## UBE4B – Ubiquitin conjugation factor E4 in Sus scrofa

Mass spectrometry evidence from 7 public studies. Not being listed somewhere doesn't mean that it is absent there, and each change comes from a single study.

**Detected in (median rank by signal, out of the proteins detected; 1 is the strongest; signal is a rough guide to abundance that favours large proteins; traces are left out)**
  liver [rank 1800 of 5600 (1 study)]
  cerebral cortex [rank 2200 of 4600 (1 study)]
  pancreas [rank 2700 of 6500 (2 studies, 2600 to 2800)]
  pancreatic ductal organoids [rank 3300 of 8300 (1 study)]
  heart left ventricle [rank 2400 of 3500 (1 study)]
  anterior pituitary cells [rank 3900 of 6400 (1 study)]